Segment polarity protein dishevelled homolog DVL-2 (Dvl2) in Mus musculus [Q60838]

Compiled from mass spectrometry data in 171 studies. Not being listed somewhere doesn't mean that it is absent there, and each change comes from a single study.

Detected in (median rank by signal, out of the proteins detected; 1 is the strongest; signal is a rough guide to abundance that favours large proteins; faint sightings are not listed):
- posterior presomitic mesoderm — no. 2000 of 7400 (1 study)
- anterior presomitic mesoderm — no. 2100 of 7500 (1 study)
- spermatogonia — no. 2100 of 7300 (1 study)
- somites — no. 2100 of 7500 (1 study)
- morula — no. 1500 of 3300 (1 study)
- round spermatids — no. 2300 of 6100 (2 studies, 1700 to 3000)
- embryonic fibroblasts — no. 2400 of 6400 (18 studies, middle half 2200 to 2900)
- LLC cells — no. 2300 of 5500 (1 study)
- NIH-3T3 cells — no. 2500 of 6200 (4 studies, 1800 to 2900)
- C2C12 cells — no. 2500 of 6100 (2 studies, 2500 to 2600)
- mIMCD3 cells — no. 2400 of 5400 (1 study)
- neural stem cells — no. 2600 of 6000 (2 studies, 2100 to 3000)
- MEF cells — no. 2400 of 5100 (1 study)
- skin fibroblasts — no. 2500 of 5400 (1 study)
- fibroblasts — no. 3000 of 7900 (1 study)
- mast cells — no. 2800 of 6600 (1 study)
- Pfa1 embryonic fibroblasts — no. 1800 of 2800 (1 study)
- muscle stem cells — no. 2900 of 6900 (1 study)
- ML-1 cells — no. 3000 of 7000 (1 study)
- spermatocytes — no. 3100 of 7000 (1 study)
- pluripotent stem cells — no. 3100 of 7000 (1 study)
- head — no. 2800 of 5800 (1 study)
- BMA3.1A7 cells — no. 2800 of 5500 (1 study)
- gastruloids — no. 2700 of 5000 (1 study)
- tenocytes — no. 3000 of 6200 (1 study)
- LM3 cells — no. 2900 of 5800 (1 study)
- activated CD4+ T cells — no. 2600 of 4600 (2 studies, 2400 to 2900)
- testis — no. 3300 of 7200 (5 studies, 3000 to 3700)
- embryonic stem cells — no. 2700 of 5000 (21 studies, middle half 2200 to 2800)
- E0771 cells — no. 3100 of 6000 (1 study)
- retinal progenitor cells — no. 2700 of 4700 (1 study)
- ovary — no. 3500 of 7900 (1 study)
- Pfa1 cells — no. 2500 of 4100 (1 study)
- γδT17 cells — no. 3200 of 6100 (1 study)
- small cell lung cancer cells — no. 3200 of 5700 (1 study)
- Ba/F3 cells — no. 3100 of 5300 (2 studies)
- lung adenocarcinoma cells — no. 3200 of 5500 (1 study)
- CD8+ T cells — no. 3500 of 6700 (11 studies, middle half 3300 to 3700)
- late 1-cell embryo — no. 3100 of 5200 (2 studies, 3100 to 3200)
- Hepa 1-6 cells — no. 3400 of 6100 (2 studies, 1900 to 4900)
- lymph node T cells — no. 3600 of 7000 (1 study)
- podocytes — no. 3700 of 7400 (1 study)
- neocortex — no. 3100 of 5100 (1 study)
- lung — no. 4200 of 9100 (2 studies, 3800 to 4500)
- calvarial osteoblasts — no. 3100 of 4800 (1 study)
- pancreatic epithelial cells — no. 3200 of 5400 (1 study)
- cytotoxic T cells — no. 3600 of 6600 (5 studies, 3200 to 4000)
- thymus — no. 4100 of 7900 (2 studies, 3800 to 4400)
- activated B cells — no. 4100 of 7800 (2 studies, 4000 to 4200)
- activated splenocytes — no. 3300 of 5000 (1 study)
- immortalized bone marrow-derived macrophages — no. 3500 of 5700 (2 studies, 3500 to 3600)
- embryo head — no. 4000 of 7400 (1 study)
- MII oocytes — no. 3400 of 5200 (2 studies, 3300 to 3500)
- embryo — no. 3600 of 5700 (1 study)
- kidney — no. 4100 of 7500 (2 studies, 2900 to 5300)
- MutuDC cells — no. 3800 of 6400 (1 study)
- BV-2 cells — no. 3800 of 6200 (3 studies, 2200 to 4100)
- B16 cells — no. 3600 of 5600 (1 study)
- B cells — no. 4200 of 7200 (2 studies, 3800 to 4500)
- RAW264.7 cells — no. 3900 of 6200 (1 study)
- CD4+ T cells — no. 4100 of 7100 (3 studies, 3400 to 4400)
- bone marrow-derived macrophages — no. 4200 of 7200 (2 studies, 3700 to 4700)
- pancreatic cancer organoids — no. 3500 of 5100 (1 study)
- retina — no. 4300 of 7300 (1 study)
- Neuro-2a cells — no. 4300 of 7200 (2 studies, 4000 to 4500)
- AML cells — no. 3800 of 5600 (1 study)
- T cells — no. 4200 of 6800 (2 studies, 4100 to 4300)
- cancer-associated fibroblasts — no. 3800 of 5500 (1 study)
- Th2 cells — no. 4300 of 7200 (2 studies, 3900 to 4800)
- pancreatic cancer cells — no. 4400 of 7100 (1 study)
- blood progenitor cells — no. 4800 of 8300 (1 study)
- CGR8 cells — no. 4100 of 6000 (1 study)
- stomach — no. 4700 of 7700 (2 studies, 4400 to 4900)
- MH22a cells — no. 4200 of 6300 (1 study)
- cardiac outflow tract — no. 4300 of 6200 (1 study)
- Th17 cells — no. 4200 of 6000 (1 study)
- thoracic aorta — no. 5000 of 7900 (1 study)
- liver sinusoidal endothelial cells — no. 4500 of 6500 (1 study)
- cortical astrocytes — no. 4600 of 6500 (1 study)
- lung fibroblasts — no. 4800 of 7100 (1 study)
- large intestine — no. 4900 of 7300 (1 study)
- cortical neurons — no. 4800 of 7000 (2 studies, 3700 to 5900)
- IMG microglial cells — no. 5100 of 7700 (2 studies, 4700 to 5500)
- spinal cord macrophages — no. 5400 of 8400 (1 study)
- spleen — no. 5500 of 8500 (4 studies, 5300 to 5900)
- hepatoma cells — no. 5700 of 8600 (1 study)
- glomeruli — no. 6300 of 9700 (1 study)

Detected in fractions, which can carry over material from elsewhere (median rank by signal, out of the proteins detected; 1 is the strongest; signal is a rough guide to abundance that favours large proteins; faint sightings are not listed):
- bone marrow, cytoplasm — no. 2200 of 8000 (1 study)

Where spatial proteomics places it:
- actin cytoskeleton — E14TG2a cells

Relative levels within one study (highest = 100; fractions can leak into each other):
- BV-2 cells 100, microglia 17, cultured microglia 14
- fractions of neural stem cells: whole 100, cytosol 96, nucleus 28

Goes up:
- primary B cells from mouse lymph nodes, activated in culture; LPS + IL-4 stimulation vs naive: 3.1-fold (n=3)
- primary B cells from mouse lymph nodes; activated vs naive: 2.9-fold (n=3)
- CD19+ B cells sorted from lymph nodes of adult C57BL/6 mice; LPS and IL-4 (24 h) vs naive: 1.5-fold (n=3)
- B cells purified from lymph nodes of adult C57BL/6 mice; anti-CD40 (40 h) vs naive: 1.9-fold (n=3)
- B cells purified from lymph nodes of adult C57BL/6 mice; anti-CD40 + IL-4 (40 h) vs naive: 2.2-fold (n=3)
- B cells purified from lymph nodes of adult C57BL/6 mice; anti-IgM (40 h) vs naive: 2.5-fold (n=3)
- B cells purified from lymph nodes of adult C57BL/6 mice; anti-IgM + anti-CD40 (40 h) vs naive: 2.3-fold (n=3); this study has 2 more such comparisons
- mouse embryonic stem cell-derived gastruloids; 120 h vs 0 h: 1.7-fold (n=3)
- mouse Hepa1-6 hepatoma cells; 6-AN/Cys@ZIF-8 (24 h) vs untreated: 2-fold (n=4)
- mouse kidney medullary (KM) cells; ethanol vs untreated, in wild-type cells: quantified only in WT EtOH (n=3)
- mouse NIH-3T3 fibroblasts; valinomycin vs vehicle: quantified only in Valinomycin (n=3)
- sorted male germ cells from mouse testis; early pachytene vs zygotene spermatocytes: 2.2-fold (n=3)

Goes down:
- EpCAM+ colonic epithelial cells sorted from distal colon of C57BL/6 mice; wild-type C. rodentium-attached cells (6 dpi) vs uninfected: 1.5-fold (n=3)
- EpCAM+ colonic epithelial cells sorted from distal colon of C57BL/6 mice; CRM12 C. rodentium-attached cells (6 dpi) vs uninfected: 1.5-fold (n=3)
- immortalized mouse embryonic fibroblasts; Clpp knockout vs control, both with non-targeting siRNA: quantified only in control (n=3)
- oocyte-like cells (mini-oocytes) induced in culture from mouse embryonic stem cells vs fully grown oocytes collected from ovaries of mice; 4F mini-oocytes (day 21) vs in vivo fully grown oocytes: 1.9-fold (n=3)

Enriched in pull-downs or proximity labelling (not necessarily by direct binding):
- streptavidin pull-downs of biotinylated proteins from embryoid bodies derived from mouse E14 embryonic stem cells; BioID2-CLUH vs GFP-BioID2: 3.9-fold (n=3)
- streptavidin pull-downs of BirA*-fusion proximity labeling in mouse embryonic fibroblasts (MEFs); BirA*-Roquin-1 pull-down vs BirA* alone: 3.2-fold (n=4)
- anti-FLAG pull-downs from Eif4a2-knockout mouse embryonic stem cells; FLAG-Eif4a2 PTC pull-down vs empty FLAG vector: 3.6-fold (n=3)
- biotinylated proteins captured from hippocampal CA1 pyramidal neurons of mice; Homer1 intrabody-TurboID vs control TurboID: 4.2-fold (n=4)
- streptavidin pull-downs from biotin-labelled mouse IMCD3 cells; cilia-targeted BioID2 vs BioID2 alone, both wild type: 2.5-fold (n=6, technical repeats)
- streptavidin pull-downs of biotinylated proteins from mouse im-PSC-C2 pancreatic fibroblasts; BirA*-LPP proximity labelling vs BirA* alone: 2.3-fold (n=3)
- streptavidin pull-downs of biotinylated proteins from mouse im-PSC-C2 pancreatic fibroblasts; BirA*-palladin proximity labelling vs BirA* control: 2.1-fold (n=3)
- streptavidin pull-downs of TurboID-biotinylated proteins from mouse N2a neuroblastoma cells stably expressing TurboID, labelled with 50 µM biotin for 30 min; BIN1 isoform 1-TurboID vs cytosolic TurboID proximity labeling: 2-fold (n=3)
- streptavidin pull-downs from testicular germ cells of mice injected with vehicle or biotin; TESMIN-BioID2 transgenic Tesmin knockout vs wild type, both biotin injected: quantified only in KO-BioID2 biotin (n=2)
- streptavidin pull-downs from testicular germ cells of mice injected with vehicle or biotin; TESMIN-BioID2 transgenic Tesmin knockout vs wild type, both vehicle injected: quantified only in KO-BioID2 vehicle (n=2)

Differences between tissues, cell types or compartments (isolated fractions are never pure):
- mouse neural stem cells; nucleus vs whole cell input: 3.5-fold lower (n=4)
- mouse neural stem cells; nucleus vs cytosol: 3.5-fold lower (n=4)

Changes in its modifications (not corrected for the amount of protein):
- S4 phosphorylation (Q60838): mouse Ba/F3 pro-B cells expressing JAK2; JAK2 V617F vs wild-type JAK2, both untreated: quantified only in WT untreated (n=4)
- S4 phosphorylation (Q60838): mouse Ba/F3 pro-B cells expressing JAK2; EPO vs untreated, wild-type JAK2: quantified only in WT untreated (n=4)
- S616 phosphorylation (Q60838): mouse 3T3-L1 adipocytes differentiated in culture; dexamethasone vs untreated, both insulin-stimulated: 2.6-fold lower (n=4)
- S616 phosphorylation (Q60838): mouse embryonic stem cells (E14TG2a) differentiated towards epiblast-like cells; 72 h of epiblast-like cell induction vs untreated: 3.4-fold higher (n=4)
- S618 phosphorylation (Q60838): mouse 3T3-L1 adipocytes differentiated in culture; dexamethasone vs untreated, both unstimulated: 2.1-fold lower (n=4)
- S618 phosphorylation (Q60838): mouse Ba/F3 pro-B cells expressing JAK2; ruxolitinib and EPO vs EPO alone, wild-type JAK2: 1.7-fold lower (n=4)
- S620 phosphorylation (Q60838): mouse embryonic stem cells (E14TG2a) differentiated towards epiblast-like cells; 72 h of epiblast-like cell induction vs untreated: 2-fold higher (n=4)
- S620 phosphorylation (Q60838): Erk1-knockout, Erk2-null mouse embryonic stem cells expressing analogue-sensitive Erk2 Q103A and inducible cRAF-ErT2; 4OHT induction of cRAF-ErT2 (2 h) vs non-induced, both with DMSO: 1.4-fold lower (n=3)
- S620 phosphorylation (Q60838): quiescent primary lung fibroblasts from mice, grown to confluence in culture; 450 mOsm/l medium vs 350 mOsm/l control, both at 37 °C: 1.4-fold higher (n=2)